== Caenorhabditis elegans rml-5 – NAD(P)-binding domain-containing protein ==

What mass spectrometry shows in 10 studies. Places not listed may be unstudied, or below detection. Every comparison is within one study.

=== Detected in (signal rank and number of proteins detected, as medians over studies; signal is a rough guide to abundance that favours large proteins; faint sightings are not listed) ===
  embryo; #730 of 1900 (1 study)
  whole organism; #1200 of 5100 (3 studies, 1200 to 1900)
  whole animal; #1600 of 5000 (3 studies, 990 to 1900)
  L4 larva; #1000 of 1700 (1 study)

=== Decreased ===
  single whole adult Caenorhabditis elegans worms | adult day 10 vs adult day 1 | 1.8-fold (n=10)
  whole 4-day-old adult Caenorhabditis elegans EG1285 unc-47p::GFP GABAergic reporter worms | 200 µg/mL silica nanoparticles vs water mock control | 1.7-fold (n=6)